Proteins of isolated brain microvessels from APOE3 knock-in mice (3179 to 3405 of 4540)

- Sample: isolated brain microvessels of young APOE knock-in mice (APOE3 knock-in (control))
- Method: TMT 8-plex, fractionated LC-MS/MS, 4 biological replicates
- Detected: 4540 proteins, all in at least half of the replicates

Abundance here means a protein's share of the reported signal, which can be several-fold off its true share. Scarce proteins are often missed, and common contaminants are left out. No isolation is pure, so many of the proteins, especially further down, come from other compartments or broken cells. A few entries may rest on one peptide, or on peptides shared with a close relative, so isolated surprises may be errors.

gene_name,name,share (ppm)
BC017158,cDNA sequence BC017158,54
Stau1,Double-stranded RNA-binding protein Staufen homolog 1,54
Pgam1,Phosphoglycerate mutase 1,54
Lnx2,Ligand of Numb protein X 2,54
Klhl9,Kelch-like protein 9,54
Rfc2,Replication factor C subunit 2,54
Wiz,Protein Wiz,54
Lrch4,Leucine-rich repeat and calponin homology domain-containing protein 4,54
Sbspon,Somatomedin-B and thrombospondin type-1 domain-containing protein,54
Cbln1,Cerebellin-1,54
Ankrd50,Ankyrin repeat domain 50,54
Me2,"NAD-dependent malic enzyme, mitochondrial",54
Ube3a,Ubiquitin-protein ligase E3A,54
Sash1,SAM and SH3 domain-containing protein 1,54
Txnrd1,"Thioredoxin reductase 1, cytoplasmic",54
Rprd1a,Regulation of nuclear pre-mRNA domain-containing protein 1A,54
Gaa,Lysosomal alpha-glucosidase,53
Dipk1a,Divergent protein kinase domain 1A,53
Dnah7b,"Dynein, axonemal, heavy chain 7B",53
Efl1,Elongation factor-like GTPase 1,53
Clec14a,C-type lectin domain family 14 member A,53
Gripap1,GRIP1-associated protein 1,53
Tmed7,Transmembrane p24-trafficking protein 7,53
Tra2b,Transformer-2 protein homolog beta,53
Uck1,Uridine-cytidine kinase 1,53
Fgf1,Fibroblast growth factor 1,53
Tor1a,Torsin-1A,53
Dhx16,DEAH (Asp-Glu-Ala-His) box polypeptide 16,53
Slc30a1,Proton-coupled zinc antiporter SLC30A1,53
Sbf2,Myotubularin-related protein 13,53
Ctsb,Cathepsin B,53
Fam107b,Protein FAM107B,53
Sil1,Nucleotide exchange factor SIL1,53
Rab12,Ras-related protein Rab-12,53
Sumo2,Small ubiquitin-related modifier 2,53
Ykt6,Synaptobrevin homolog YKT6,53
Oxa1l,Mitochondrial inner membrane protein OXA1L,53
Ctsh,Pro-cathepsin H,53
Hspa4l,Heat shock 70 kDa protein 4L,53
Cmpk1,UMP-CMP kinase,52
Lemd3,Inner nuclear membrane protein Man1,52
Ifnar1,Interferon alpha/beta receptor 1,52
Psme3ip1,PSME3-interacting protein,52
As3mt,Arsenite methyltransferase,52
Cfap20,Cilia- and flagella-associated protein 20,52
Dgkz,Diacylglycerol kinase zeta,52
Kyat3,Kynurenine--oxoglutarate transaminase 3,52
Eipr1,EARP and GARP complex-interacting protein 1,52
Dus2,tRNA-dihydrouridine(20) synthase [NAD(P)+]-like,52
Fam160a2,FTS and Hook-interacting protein,52
Plat,Tissue-type plasminogen activator,52
Nfat5,Nuclear factor of activated T-cells 5,52
Pin1,Peptidyl-prolyl cis-trans isomerase NIMA-interacting 1,52
Tpbg,Trophoblast glycoprotein,52
Rad23a,UV excision repair protein RAD23 homolog A,52
Glt28d2,Glycosyltransferase 28 domain-containing 2,52
Parva,Alpha-parvin,52
Sgpp2,Sphingosine-1-phosphate phosphatase 2,52
Mthfd2l,"Bifunctional methylenetetrahydrofolate dehydrogenase/cyclohydrolase 2, mitochondrial",52
Adarb1,Double-stranded RNA-specific editase 1,52
Ftsj3,pre-rRNA 2'-O-ribose RNA methyltransferase FTSJ3,52
Dnajb4,DnaJ homolog subfamily B member 4,52
Gpld1,Phosphatidylinositol-glycan-specific phospholipase D,52
Fam76b,Protein FAM76B,52
Trrap,Transformation/transcription domain-associated protein,52
Tes,Testin,52
Tbcb,Tubulin-folding cofactor B,52
Trmt5,tRNA (guanine(37)-N(1))-methyltransferase,52
Dynlrb1,Dynein light chain roadblock,52
Daglb,Diacylglycerol lipase-beta,52
Rint1,RAD50-interacting protein 1,52
Nsun2,RNA cytosine C(5)-methyltransferase NSUN2,52
Tmem161a,Transmembrane protein 161A,52
Ddx27,Probable ATP-dependent RNA helicase DDX27,52
Atp7a,Copper-transporting ATPase 1,52
Wapl,Wings apart-like protein homolog,51
Las1l,Ribosomal biogenesis protein LAS1L,51
mt-Nd3,NADH-ubiquinone oxidoreductase chain 3,51
Vamp5,Vesicle-associated membrane protein 5,51
Nsd3,Histone-lysine N-methyltransferase NSD3,51
Znf706,Zinc finger protein 706,51
Dpp7,Dipeptidyl peptidase 2,51
Fis1,Mitochondrial fission 1 protein,51
Alg10b,"Dol-P-Glc:Glc(2)Man(9)GlcNAc(2)-PP-Dol alpha-1,2-glucosyltransferase",51
Mill2,MHC class I-like protein MILL2,51
Pold2,DNA polymerase delta subunit 2,51
Tsnax,Translin-associated protein X,51
Eif5a,Eukaryotic translation initiation factor 5A-1,51
Amacr,Alpha-methylacyl-CoA racemase,51
Armc10,Armadillo repeat-containing protein 10,51
Dynll1,"Dynein light chain 1, cytoplasmic",51
Maea,E3 ubiquitin-protein transferase MAEA,51
Scpep1,Retinoid-inducible serine carboxypeptidase,51
Rfc4,Replication factor C subunit 4,51
Zmat2,Zinc finger matrin-type protein 2,51
Gfer,FAD-linked sulfhydryl oxidase ALR,51
Clec2d,C-type lectin domain family 2 member D,51
Itgb2,Integrin beta-2,51
Eif2b2,Translation initiation factor eIF2B subunit beta,51
Eif4e2,Eukaryotic translation initiation factor 4E member 2,51
Tsc22d3,TSC22 domain family protein 3,51
Phf12,PHD finger protein 12,51
Abcc1,Multidrug resistance-associated protein 1,50
Cndp2,Cytosolic non-specific dipeptidase,50
Gpm6a,Neuronal membrane glycoprotein M6-a,50
Alas1,5-aminolevulinate synthase,50
Jagn1,Protein jagunal homolog 1,50
Inpp5d,"Phosphatidylinositol 3,4,5-trisphosphate 5-phosphatase 1",50
Phax,Phosphorylated adapter RNA export protein,50
Dap3,Small ribosomal subunit protein mS29,50
Tpcn1,Two pore calcium channel protein 1,50
Slc1a5,Neutral amino acid transporter B(0),50
Fig4,Polyphosphoinositide phosphatase,50
Tmem38b,Trimeric intracellular cation channel type B,50
Gab1,GRB2-associated-binding protein 1,50
Usp39,Ubiquitin carboxyl-terminal hydrolase 39,50
Wasl,Actin nucleation-promoting factor WASL,50
Tsfm,"Elongation factor Ts, mitochondrial",50
Tbc1d5,TBC1 domain family member 5,50
Tbk1,Serine/threonine-protein kinase TBK1,50
Tor3a,Torsin-3A,50
Tcea1,Transcription elongation factor A protein 1,50
Gpm6b,Neuronal membrane glycoprotein M6-b,50
Dennd5a,DENN domain-containing protein 5A,50
Stn1,CST complex subunit STN1,50
Ccdc85a,Coiled-coil domain-containing protein 85A,50
Steap3,Metalloreductase STEAP3,49
Kng1,Kininogen-1,49
Paip1,Polyadenylate-binding protein-interacting protein 1,49
Amdhd2,N-acetylglucosamine-6-phosphate deacetylase,49
Arhgef40,Rho guanine nucleotide exchange factor 40,49
Fbxl20,F-box/LRR-repeat protein 20,49
Map2k1,Dual specificity mitogen-activated protein kinase kinase 1,49
Etfrf1,Electron transfer flavoprotein regulatory factor 1,49
Tmem126a,Transmembrane protein 126A,49
Ptpmt1,Phosphatidylglycerophosphatase and protein-tyrosine phosphatase 1,49
Creg1,"Cellular repressor of E1A-stimulated genes 1, isoform CRA_a",49
Selenof,Selenoprotein F,49
Nrcam,Neuronal cell adhesion molecule,49
Cotl1,Coactosin-like protein,49
Lsm1,U6 snRNA-associated Sm-like protein LSm1,49
Smarcd3,SWI/SNF-related matrix-associated actin-dependent regulator of chromatin subfamily D member 3,49
Gm20498,Synaptojanin-2-binding protein,49
Scly,Selenocysteine lyase,49
Bcas2,Pre-mRNA-splicing factor SPF27,49
Pdk3,"[Pyruvate dehydrogenase (acetyl-transferring)] kinase isozyme 3, mitochondrial",49
Rtf1,RNA polymerase-associated protein RTF1 homolog,49
Dpy19l4,Probable C-mannosyltransferase DPY19L4,49
Gga1,ADP-ribosylation factor-binding protein GGA1,49
Ptcd3,Small ribosomal subunit protein mS39,49
Dclk1,Serine/threonine-protein kinase DCLK1,49
Rab8a,Ras-related protein Rab-8A,49
Ensa,Alpha-endosulfine,49
Supv3l1,"ATP-dependent RNA helicase SUPV3L1, mitochondrial",49
Dtnbp1,Dysbindin,49
Gatd1,Glutamine amidotransferase-like class 1 domain-containing protein 1,49
Rnf114,E3 ubiquitin-protein ligase RNF114,49
Snap91,Clathrin coat assembly protein AP180,49
Gm20431,TMEM189-UBE2V1 readthrough,49
Myo9a,Unconventional myosin-IXa,49
Lsm5,U6 snRNA-associated Sm-like protein LSm5,49
Atf7,Cyclic AMP-dependent transcription factor ATF-7,49
Atad1,Outer mitochondrial transmembrane helix translocase,48
Tom1,Target of Myb1 membrane trafficking protein,48
Atrx,Transcriptional regulator ATRX,48
Trpc4,Short transient receptor potential channel 4,48
Mtrfr,Mitochondrial translation release factor in rescue,48
Fzd6,Frizzled-6,48
Pdk2,"[Pyruvate dehydrogenase (acetyl-transferring)] kinase isozyme 2, mitochondrial",48
Ccs,Copper chaperone for superoxide dismutase,48
Antxr1,Anthrax toxin receptor 1,48
LRWD1,Leucine-rich repeat and WD repeat-containing protein 1,48
Otub1,Ubiquitin thioesterase OTUB1,48
Ighg2a,Ig gamma-2A chain C region secreted form,48
Scfd2,Sec1 family domain-containing protein 2,48
Pak4,Serine/threonine-protein kinase PAK 4,48
Dis3l,DIS3-like exonuclease 1,48
Rasgrf2,Ras-specific guanine nucleotide-releasing factor 2,48
Rhbdd1,Rhomboid-related protein 4,48
Tefm,"Transcription elongation factor, mitochondrial",48
Cog8,Conserved oligomeric Golgi complex subunit 8,48
Ankmy2,Ankyrin repeat and MYND domain-containing protein 2,48
Cnot10,CCR4-NOT transcription complex subunit 10,48
Ctsz,Cathepsin Z,47
Lyz1,Lysozyme C-1,47
Tmem160,Transmembrane protein 160,47
Chd2,Chromodomain-helicase-DNA-binding protein 2,47
Ndufb10,NADH dehydrogenase [ubiquinone] 1 beta subcomplex subunit 10,47
Gm27029,PTGES3L-AARSD1 readthrough,47
Egfr,Epidermal growth factor receptor,47
Ppa2,"Inorganic pyrophosphatase 2, mitochondrial",47
Lhfpl2,LHFPL tetraspan subfamily member 2 protein,47
Galc,Galactocerebrosidase,47
Smpd2,Sphingomyelin phosphodiesterase 2,47
Fads1,Acyl-CoA (8-3)-desaturase,47
Slc19a3,Thiamine transporter 2,47
Myadm,Myeloid-associated differentiation marker,47
Ppp6c,Serine/threonine-protein phosphatase 6 catalytic subunit,47
Dnaja2,DnaJ homolog subfamily A member 2,47
Sh3gl1,Endophilin-A2,47
Rpl34,Large ribosomal subunit protein eL34,47
BC005624,Splicing factor C9orf78 homolog,47
Fam114a2,Protein FAM114A2,47
Hspb8,Heat shock protein beta-8,47
Map3k11,Mitogen-activated protein kinase kinase kinase 11,47
Cd2bp2,CD2 antigen cytoplasmic tail-binding protein 2,47
St3gal3,"CMP-N-acetylneuraminate-beta-1,4-galactoside alpha-2,3-sialyltransferase",47
Mark2,Non-specific serine/threonine protein kinase,47
Gucy1a1,Guanylate cyclase soluble subunit alpha-1,47
Tradd,Tumor necrosis factor receptor type 1-associated DEATH domain protein,47
Ddx50,ATP-dependent RNA helicase DDX50,46
Pmm2,Phosphomannomutase 2,46
Rftn2,Raftlin-2,46
Arhgap42,Rho GTPase-activating protein 42,46
Pdpk1,3-phosphoinositide-dependent protein kinase 1,46
Atp6v0c,V-type proton ATPase 16 kDa proteolipid subunit c,46
Bloc1s4,Biogenesis of lysosome-related organelles complex 1 subunit 4,46
Adipoq,Adiponectin,46
Slc44a2,Choline transporter-like protein 2,46
Ccsap,"Centriole, cilia and spindle-associated protein",46
Prune1,Exopolyphosphatase PRUNE1,46
Clpb,Mitochondrial disaggregase,46
Pnkd,Probable thioesterase PNKD,46
Ptgds,Prostaglandin-H2 D-isomerase,46
Dnmt1,DNA (cytosine-5)-methyltransferase 1,46
Ppm1f,Protein phosphatase 1F,46
Lrrc40,"Leucine rich repeat containing 40, isoform CRA_a",46